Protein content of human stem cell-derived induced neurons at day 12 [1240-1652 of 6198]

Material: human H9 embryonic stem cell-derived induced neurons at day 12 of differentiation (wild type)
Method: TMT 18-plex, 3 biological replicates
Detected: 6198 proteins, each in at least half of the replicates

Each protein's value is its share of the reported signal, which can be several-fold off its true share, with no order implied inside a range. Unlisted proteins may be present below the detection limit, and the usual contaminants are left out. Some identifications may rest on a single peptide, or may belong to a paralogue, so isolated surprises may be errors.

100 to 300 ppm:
Active breakpoint cluster region-related protein (ABR)
Short/branched chain specific acyl-CoA dehydrogenase, mitochondrial (ACADSB)
Acyl-coenzyme A thioesterase 13 (ACOT13)
Cytosolic acyl coenzyme A thioester hydrolase (ACOT7)
Low molecular weight phosphotyrosine protein phosphatase (ACP1)
Beta-adducin (ADD2)
Glycogen debranching enzyme (AGL)
Agrin (AGRN)
Cytosolic carboxypeptidase 1 (AGTPBP1)
Adenosylhomocysteinase 3 (AHCYL2)
Axin interactor, dorsalization-associated protein (AIDA)
Aldo-keto reductase family 1 member C1 (AKR1C1)
Succinate-semialdehyde dehydrogenase, mitochondrial (ALDH5A1)
4-trimethylaminobutyraldehyde dehydrogenase (ALDH9A1)
AMP deaminase 2 (AMPD2)
Ankyrin repeat and KH domain-containing protein 1 (ANKHD1)
Ankyrin repeat domain-containing protein 11 (ANKRD11)
Ankyrin repeat domain-containing protein 17 (ANKRD17)
Ankyrin repeat domain-containing protein 50 (ANKRD50)
AP-1 complex subunit beta-1 (AP1B1)
AP-2 complex subunit alpha-2 (AP2A2)
AP-2 complex subunit mu (AP2M1)
AP-3 complex subunit mu-2 (AP3M2)
Adenomatous polyposis coli protein (APC)
DCC-interacting protein 13-alpha (APPL1)
Brefeldin A-inhibited guanine nucleotide-exchange protein 1 (ARFGEF1)
Rho GDP-dissociation inhibitor 1 (ARHGDIA)
Rho guanine nucleotide exchange factor 1 (ARHGEF1)
AT-rich interactive domain-containing protein 1B (ARID1B)
ADP-ribosylation factor-like protein 8B (ARL8B)
Armadillo repeat-containing X-linked protein 1 (ARMCX1)
Actin-related protein 2/3 complex subunit 5-like protein (ARPC5L)
Outer mitochondrial transmembrane helix translocase (ATAD1)
ATPase family AAA domain-containing protein 3A (ATAD3A)
Ubiquitin-like modifier-activating enzyme ATG7 (ATG7)
Calcium-transporting ATPase type 2C member 1 (ATP2C1)
ATP synthase F(1) complex subunit gamma, mitochondrial (ATP5F1C)
V-type proton ATPase subunit C 1 (ATP6V1C1)
V-type proton ATPase subunit F (ATP6V1F)
Phospholipid-transporting ATPase IA (ATP8A1)
Ataxin-2 (ATXN2)
BAG family molecular chaperone regulator 4 (BAG4)
Large proline-rich protein BAG6 (BAG6)
Tyrosine-protein kinase BAZ1B (BAZ1B)
Bromodomain adjacent to zinc finger domain protein 2B (BAZ2B)
Dehydrogenase/reductase SDR family member 6 (BDH2)
BET1 homolog (BET1)
Biogenesis of lysosome-related organelles complex 1 subunit 1 (BLOC1S1)
Biorientation of chromosomes in cell division protein 1 (BOD1)
Nucleosome-remodeling factor subunit BPTF (BPTF)
Serine/threonine-protein kinase B-raf (BRAF)
Serine/threonine-protein kinase BRSK2 (BRSK2)
Caldesmon (CALD1)
F-actin-capping protein subunit alpha-1 (CAPZA1)
Caspase-3 (CASP3)
Calpastatin (CAST)
Voltage-dependent calcium channel beta subunit-associated regulatory protein (CBARP)
Chromobox protein homolog 1 (CBX1)
Cell division cycle and apoptosis regulator protein 1 (CCAR1)
Coiled-coil domain-containing protein 25 (CCDC25)
CD2 antigen cytoplasmic tail-binding protein 2 (CD2BP2)
Leukocyte surface antigen CD47 (CD47)
Hsp90 co-chaperone Cdc37 (CDC37)
Phosphatidate cytidylyltransferase 2 (CDS2)
Cadherin EGF LAG seven-pass G-type receptor 2 (CELSR2)
Cell surface hyaluronidase CEMIP2 (CEMIP2)
Centromere protein F (CENPF)
Chromodomain-helicase-DNA-binding protein 1 (CHD1)
Calcium homeostasis endoplasmic reticulum protein (CHERP)
Charged multivesicular body protein 5 (CHMP5)
CAP-Gly domain-containing linker protein 2 (CLIP2)
Dual specificity protein kinase CLK3 (CLK3)
Clathrin light chain A (CLTA)
Calponin-3 (CNN3)
CCR4-NOT transcription complex subunit 3 (CNOT3)
Contactin-1 (CNTN1)
COP9 signalosome complex subunit 4 (COPS4)
COP9 signalosome complex subunit 6 (COPS6)
Cytochrome c oxidase subunit 4 isoform 1, mitochondrial (COX4I1)
Carbamoyl-phosphate synthase [ammonia], mitochondrial (CPS1)
Probable serine carboxypeptidase CPVL (CPVL)
Adapter molecule crk (CRK)
Crooked neck-like protein 1 (CRNKL1)
Rootletin (CROCC)
Citrate synthase, mitochondrial (CS)
Cystatin-B (CSTB)
Cleavage stimulation factor subunit 3 (CSTF3)
Catenin alpha-1 (CTNNA1)
Cytochrome b5 (CYB5A)
Cytoplasmic FMR1-interacting protein 2 (CYFIP2)
Acyl-CoA-binding protein (DBI)
DDB1- and CUL4-associated factor 5 (DCAF5)
Neuronal migration protein doublecortin (DCX)
Putative hydrolase DDAH2 (DDAH2)
D-dopachrome decarboxylase (DDT)
Probable ATP-dependent RNA helicase DDX23 (DDX23)
Probable ATP-dependent RNA helicase DDX27 (DDX27)
ATP-dependent RNA helicase DDX42 (DDX42)
ATP-dependent RNA helicase DHX30 (DHX30)
Pre-mRNA-splicing factor ATP-dependent RNA helicase PRP16 (DHX38)
DnaJ homolog subfamily B member 1 (DNAJB1)
DnaJ homolog subfamily C member 13 (DNAJC13)
DnaJ homolog subfamily C member 9 (DNAJC9)
DNA (cytosine-5)-methyltransferase 1 (DNMT1)
Dedicator of cytokinesis protein 11 (DOCK11)
Dihydropyrimidinase-related protein 3 (DPYSL3)
Developmentally-regulated GTP-binding protein 2 (DRG2)
Probable rRNA-processing protein EBP2 (EBNA1BP2)
Enoyl-CoA hydratase, mitochondrial (ECHS1)
116 kDa U5 small nuclear ribonucleoprotein component (EFTUD2)
Eukaryotic translation initiation factor 2 subunit 2 (EIF2S2)
ER membrane protein complex subunit 1 (EMC1)
ER membrane protein complex subunit 8 (EMC8)
Echinoderm microtubule-associated protein-like 4 (EML4)
Alpha-endosulfine (ENSA)
Ephrin type-B receptor 2 (EPHB2)
Epoxide hydrolase 1 (EPHX1)
Epsin-2 (EPN2)
Endoplasmic reticulum aminopeptidase 1 (ERAP1)
General transcription and DNA repair factor IIH helicase/translocase subunit XPB (ERCC3)
Endoplasmic reticulum-Golgi intermediate compartment protein 1 (ERGIC1)
Enhancer of rudimentary homolog (ERH)
Persulfide dioxygenase ETHE1, mitochondrial (ETHE1)
Exosome complex component 10 (EXOSC10)
Protein FAM136A (FAM136A)
Flap endonuclease 1 (FEN1)
FK506-binding protein 15 (FKBP15)
Fragile X messenger ribonucleoprotein 1 (FMR1)
Alpha-(1,6)-fucosyltransferase (FUT8)
Frataxin, mitochondrial (FXN)
Ras GTPase-activating protein-binding protein 2 (G3BP2)
Glucose-6-phosphate 1-dehydrogenase (G6PD)
Galactokinase (GALK1)
Glycine amidinotransferase, mitochondrial (GATM)
Glutaryl-CoA dehydrogenase, mitochondrial (GCDH)
GDNF family receptor alpha-1 (GFRA1)
GRB10-interacting GYF protein 2 (GIGYF2)
Golgi apparatus protein 1 (GLG1)
Lactoylglutathione lyase (GLO1)
Guanine nucleotide-binding protein subunit alpha-11 (GNA11)
Guanine nucleotide-binding protein G(s) subunit alpha isoforms XLas (GNAS)
Guanine nucleotide-binding protein G(I)/G(S)/G(O) subunit gamma-4 (GNG4)
Nucleolar GTP-binding protein 2 (GNL2)
Golgin subfamily A member 2 (GOLGA2)
Golgin subfamily A member 4 (GOLGA4)
Aspartate aminotransferase, cytoplasmic (GOT1)
Glycerol-3-phosphate dehydrogenase, mitochondrial (GPD2)
G protein-regulated inducer of neurite outgrowth 3 (GPRIN3)
G-rich sequence factor 1 (GRSF1)
Glycogen synthase kinase-3 alpha (GSK3A)
Glutathione S-transferase Mu 2 (GSTM2)
Intracellular hyaluronan-binding protein 4 (HABP4)
HBS1-like protein (HBS1L)
HEAT repeat-containing protein 1 (HEATR1)
Probable E3 ubiquitin-protein ligase HERC4 (HERC4)
3-hydroxyisobutyryl-CoA hydrolase, mitochondrial (HIBCH)
Huntingtin-interacting protein 1-related protein (HIP1R)
Heme oxygenase 2 (HMOX2)
Protein Hook homolog 3 (HOOK3)
Heterochromatin protein 1-binding protein 3 (HP1BP3)
Heat shock 70 kDa protein 12A (HSPA12A)
Heat shock protein beta-1 (HSPB1)
Huntingtin (HTT)
Intraflagellar transport protein 74 homolog (IFT74)
Insulin-like growth factor 1 receptor (IGF1R)
Interleukin enhancer-binding factor 2 (ILF2)
Inositol monophosphatase 1 (IMPA1)
Phosphatidylinositide phosphatase SAC2 (INPP5F)
Integrator complex subunit 14 (INTS14)
Importin-9 (IPO9)
IQ motif and SEC7 domain-containing protein 1 (IQSEC1)
Integrin alpha-7 (ITGA7)
Isovaleryl-CoA dehydrogenase, mitochondrial (IVD)
Histone acetyltransferase KAT7 (KAT7)
Lysine-specific demethylase 4B (KDM4B)
Lysine-specific demethylase 5C (KDM5C)
Importin subunit alpha-1 (KPNA2)
Serine beta-lactamase-like protein LACTB, mitochondrial (LACTB)
Leucine--tRNA ligase, mitochondrial (LARS2)
DNA ligase 1 (LIG1)
LIM domain and actin-binding protein 1 (LIMA1)
Lethal(2) giant larvae protein homolog 1 (LLGL1)
Prolow-density lipoprotein receptor-related protein 1 (LRP1)
U6 snRNA-associated Sm-like protein LSm7 (LSM7)
E3 ubiquitin-protein ligase listerin (LTN1)
Luc7-like protein 3 (LUC7L3)
Acyl-protein thioesterase 2 (LYPLA2)
Microtubule-associated protein 1 light chain 3 alpha (MAP1LC3A)
MAP7 domain-containing protein 1 (MAP7D1)
Mitogen-activated protein kinase 1 (MAPK1)
Mitogen-activated protein kinase 8 (MAPK8)
DNA replication licensing factor MCM7 (MCM7)
Midasin (MDN1)
Mediator of RNA polymerase II transcription subunit 1 (MED1)
[F-actin]-monooxygenase MICAL1 (MICAL1)
[F-actin]-monooxygenase MICAL3 (MICAL3)
GATOR2 complex protein MIOS (MIOS)
E3 ubiquitin-protein ligase makorin-2 (MKRN2)
Methylmalonyl-CoA mutase, mitochondrial (MMUT)
Double-strand break repair protein MRE11 (MRE11)
Large ribosomal subunit protein uL15m (MRPL15)
Large ribosomal subunit protein bL28m (MRPL28)
Large ribosomal subunit protein mL37 (MRPL37)
Large ribosomal subunit protein mL49 (MRPL49)
Small ribosomal subunit protein uS2m (MRPS2)
Small ribosomal subunit protein mS23 (MRPS23)
Metastasis-associated protein MTA1 (MTA1)
Metastasis-associated protein MTA2 (MTA2)
Microtubule cross-linking factor 1 (MTCL1)
Bifunctional methylenetetrahydrofolate dehydrogenase/cyclohydrolase, mitochondrial (MTHFD2)
Myotubularin-related protein 12 (MTMR12)
Phosphatidylinositol-3,5-bisphosphate 3-phosphatase MTMR2 (MTMR2)
Myotubularin-related protein 9 (MTMR9)
Myosin light chain 6B (MYL6B)
Unconventional myosin-Ib (MYO1B)
N-alpha-acetyltransferase 10 (NAA10)
N-alpha-acetyltransferase 15, NatA auxiliary subunit (NAA15)
NAC-alpha domain-containing protein 1 (NACAD)
Alpha-soluble NSF attachment protein (NAPA)
Nck-associated protein 1 (NCKAP1)
NADH dehydrogenase [ubiquinone] 1 beta subcomplex subunit 3 (NDUFB3)
NADH dehydrogenase [ubiquinone] 1 beta subcomplex subunit 8, mitochondrial (NDUFB8)
NADH dehydrogenase [ubiquinone] iron-sulfur protein 4, mitochondrial (NDUFS4)
NADH dehydrogenase [ubiquinone] iron-sulfur protein 5 (NDUFS5)
NADH dehydrogenase [ubiquinone] iron-sulfur protein 8, mitochondrial (NDUFS8)
E3 ubiquitin-protein ligase NEDD4-like (NEDD4L)
Serine/threonine-protein kinase Nek9 (NEK9)
Neurofibromin (NF1)
Nucleolar protein 11 (NOL11)
Polynucleotide 5'-hydroxyl-kinase NOL9 (NOL9)
BOS complex subunit NOMO2 (NOMO2)
Nucleolar protein 16 (NOP16)
Nucleolar protein 9 (NOP9)
Neuronal cell adhesion molecule (NRCAM)
Protein N-terminal glutamine amidohydrolase (NTAQ1)
Nucleobindin-1 (NUCB1)
Nucleobindin-2 (NUCB2)
Nuclear pore complex protein Nup107 (NUP107)
Nuclear pore complex protein Nup133 (NUP133)
Nuclear pore complex protein Nup88 (NUP88)
Nucleoredoxin (NXN)
Optineurin (OPTN)
Oxysterol-binding protein 1 (OSBP)
Mitochondrial inner membrane protein OXA1L (OXA1L)
Phosphofurin acidic cluster sorting protein 1 (PACS1)
Protein PALS2 (PALS2)
Partitioning defective 3 homolog (PARD3)
Pyruvate carboxylase, mitochondrial (PC)
Protocadherin gamma-B6 (PCDHGB6)
Prenylcysteine oxidase 1 (PCYOX1)
Pyruvate dehydrogenase protein X component, mitochondrial (PDHX)
Sister chromatid cohesion protein PDS5 homolog B (PDS5B)
Phosphatidylethanolamine-binding protein 1 (PEBP1)
Proline-, glutamic acid- and leucine-rich protein 1 (PELP1)
Xaa-Pro dipeptidase (PEPD)
Phosphoribosylformylglycinamidine synthase (PFAS)
Profilin-2 (PFN2)
Phosphoglucomutase-1 (PGM1)
Phosphatase and actin regulator 4 (PHACTR4)
D-3-phosphoglycerate dehydrogenase (PHGDH)
Phosphatidylinositol 4-phosphate 3-kinase C2 domain-containing subunit beta (PIK3C2B)
Phosphatidylinositol 5-phosphate 4-kinase type-2 beta (PIP4K2B)
Presequence protease, mitochondrial (PITRM1)
Pleckstrin homology domain-containing family A member 6 (PLEKHA6)
Plastin-3 (PLS3)
DNA polymerase alpha catalytic subunit (POLA1)
DNA polymerase beta (POLB)
DNA-directed RNA polymerase II subunit RPB2 (POLR2B)
NADPH--cytochrome P450 reductase (POR)
Serine/threonine-protein phosphatase PP1-alpha catalytic subunit (PPP1CA)
Neurabin-2 (PPP1R9B)
Calcineurin subunit B type 1 (PPP3R1)
Serine/threonine-protein phosphatase 6 regulatory subunit 2 (PPP6R2)
Serine/threonine-protein phosphatase 6 regulatory subunit 3 (PPP6R3)
Prolyl endopeptidase-like (PREPL)
cAMP-dependent protein kinase type II-alpha regulatory subunit (PRKAR2A)
Protein arginine N-methyltransferase 8 (PRMT8)
Phosphoribosyl pyrophosphate synthase-associated protein 2 (PRPSAP2)
Protein PRRC1 (PRRC1)
Proteasome subunit beta type-4 (PSMB4)
26S proteasome regulatory subunit 4 (PSMC1)
26S proteasome regulatory subunit 8 (PSMC5)
Polypyrimidine tract-binding protein 1 (PTBP1)
Small ribosomal subunit protein mS39 (PTCD3)
Prostaglandin E synthase 2 (PTGES2)
Prostaglandin F2 receptor negative regulator (PTGFRN)
Prothymosin alpha (PTMA)
Serine/threonine-protein phosphatase 2A activator (PTPA)
Tyrosine-protein phosphatase non-receptor type 23 (PTPN23)
Glycogen phosphorylase, brain form (PYGB)
Ras-related protein Rab-21 (RAB21)
Ras-related protein Rab-2A (RAB2A)
Ras-related protein Rab-2B (RAB2B)
Rab GTPase-binding effector protein 1 (RABEP1)
Geranylgeranyl transferase type-2 subunit alpha (RABGGTA)
Double-strand-break repair protein rad21 homolog (RAD21)
Ras-related protein Ral-A (RALA)
Ras-related protein Rap-1A (RAP1A)
RB1-inducible coiled-coil protein 1 (RB1CC1)
RNA-binding protein 15 (RBM15)
Pre-mRNA-splicing factor RBM22 (RBM22)
RNA-binding protein 8A (RBM8A)
Retinol-binding protein 1 (RBP1)
ATP-dependent DNA helicase Q1 (RECQL)
Receptor expression-enhancing protein 5 (REEP5)
GTP-binding protein REM 2 (REM2)
Replication factor C subunit 2 (RFC2)
Raftlin (RFTN1)
DNA-binding protein RFX5 (RFX5)
Regulator of G-protein signaling 10 (RGS10)
RAD50-interacting protein 1 (RINT1)
Regulator of microtubule dynamics protein 3 (RMDN3)
E3 ubiquitin-protein ligase BRE1A (RNF20)
RNA-binding protein with serine-rich domain 1 (RNPS1)
RNA polymerase II-associated protein 3 (RPAP3)
Large ribosomal subunit protein uL11 (RPL12)
Large ribosomal subunit protein eL29 (RPL29)
Large ribosomal subunit protein eL38 (RPL38)
Small ribosomal subunit protein uS8 (RPS15A)
Small ribosomal subunit protein uS9 (RPS16)
Small ribosomal subunit protein uS7 (RPS5)
Small ribosomal subunit protein eS7 (RPS7)
Regulatory-associated protein of mTOR (RPTOR)
Ribonucleoside-diphosphate reductase large subunit (RRM1)
RRP12-like protein (RRP12)
RNA 3'-terminal phosphate cyclase (RTCA)
RNA-splicing ligase RtcB homolog (RTCB)
Reticulon-1 (RTN1)
NAD(+) hydrolase SARM1 (SARM1)
Serine--tRNA ligase, mitochondrial (SARS2)
Myotubularin-related protein 5 (SBF1)
Secretogranin-3 (SCG3)
45 kDa calcium-binding protein (SDF4)
Protein sidekick-1 (SDK1)
Semaphorin-6A (SEMA6A)
Septin-2 (SEPTIN2)
Sideroflexin-1 (SFXN1)
Shootin-1 (SHTN1)
Paired amphipathic helix protein Sin3a (SIN3A)
Superkiller complex protein 2 (SKIC2)
B4DLN1_HUMAN Mitochondrial dicarboxylate carrier (SLC25A10)
Electrogenic aspartate/glutamate antiporter SLC25A13, mitochondrial (SLC25A13)
Amino acid transporter heavy chain SLC3A2 (SLC3A2)
Structural maintenance of chromosomes protein 2 (SMC2)
Sorting nexin-4 (SNX4)
F5H0I3_HUMAN Transcription factor SOX-5 (SOX5)
SRC kinase signaling inhibitor 1 (SRCIN1)
Signal recognition particle subunit SRP68 (SRP68)
SRSF protein kinase 2 (SRPK2)
Signal recognition particle receptor subunit alpha (SRPRA)
Serine/arginine-rich splicing factor 11 (SRSF11)
Serine/arginine-rich splicing factor 7 (SRSF7)
Protein phosphatase Slingshot homolog 1 (SSH1)
Cohesin subunit SA-2 (STAG2)
Stathmin-2 (STMN2)
Serine-threonine kinase receptor-associated protein (STRAP)
Syntaxin-binding protein 1 (STXBP1)
Small ubiquitin-related modifier 2 (SUMO2)
Transcription elongation factor SPT5 (SUPT5H)
Transforming acidic coiled-coil-containing protein 2 (TACC2)
Transgelin-2 (TAGLN2)
Protein TASOR (TASOR)
TBC1 domain family member 24 (TBC1D24)
Tubulin-specific chaperone cofactor E-like protein (TBCEL)
Tuftelin-interacting protein 11 (TFIP11)
THO complex subunit 1 (THOC1)
Mitochondrial import inner membrane translocase subunit TIM44 (TIMM44)
Trimethyllysine dioxygenase, mitochondrial (TMLHE)
Lamina-associated polypeptide 2, isoform alpha (TMPO)
Thiopurine S-methyltransferase (TPMT)
E3 ubiquitin-protein ligase TRIP12 (TRIP12)
Activating signal cointegrator 1 (TRIP4)
tRNA (guanine(37)-N(1))-methyltransferase (TRMT5)
Translin-associated protein X (TSNAX)
Thioredoxin, mitochondrial (TXN2)
Thioredoxin domain-containing protein 9 (TXNDC9)
Thioredoxin reductase 1, cytoplasmic (TXNRD1)
Thymidylate synthase (TYMS)
Ubiquitin-ribosomal protein eL40 fusion protein (UBA52)
Ubiquitin-associated protein 2-like (UBAP2L)
H3BQQ9_HUMAN SUMO-conjugating enzyme UBC9 (UBE2I)
(E3-independent) E2 ubiquitin-conjugating enzyme (UBE2O)
Ufm1-specific protease 2 (UFSP2)
Protein unc-45 homolog A (UNC45A)
Regulator of nonsense transcripts 2 (UPF2)
Ubiquitin carboxyl-terminal hydrolase 24 (USP24)
Ubiquitin carboxyl-terminal hydrolase 47 (USP47)
Ubiquitin carboxyl-terminal hydrolase 48 (USP48)
Ubiquitin carboxyl-terminal hydrolase 8 (USP8)
U3 small nucleolar RNA-associated protein 14 homolog A (UTP14A)
U3 small nucleolar RNA-associated protein 4 homolog (UTP4)
Vasodilator-stimulated phosphoprotein (VASP)
Guanine nucleotide exchange factor VAV2 (VAV2)
Intermembrane lipid transfer protein VPS13A (VPS13A)
Vacuolar protein sorting-associated protein 26A (VPS26A)
Vacuolar protein sorting-associated protein 35 (VPS35)
Vacuolar protein sorting-associated protein 4A (VPS4A)
von Willebrand factor A domain-containing protein 5A (VWA5A)
WW domain-containing adapter protein with coiled-coil (WAC)
WASH complex subunit 4 (WASHC4)
WD repeat-containing protein 91 (WDR91)
Serine/threonine-protein kinase WNK1 (WNK1)
Xaa-Pro aminopeptidase 3 (XPNPEP3)
Exportin-4 (XPO4)
DNA repair protein XRCC1 (XRCC1)
Y-box-binding protein 1 (YBX1)
14-3-3 protein eta (YWHAH)
14-3-3 protein theta (YWHAQ)
Zinc finger C2HC domain-containing protein 1A (ZC2HC1A)
Zinc finger FYVE domain-containing protein 1 (ZFYVE1)
Zinc finger MYM-type protein 4 (ZMYM4)
Zinc finger protein 346 (ZNF346)
Zinc finger protein 48 (ZNF48)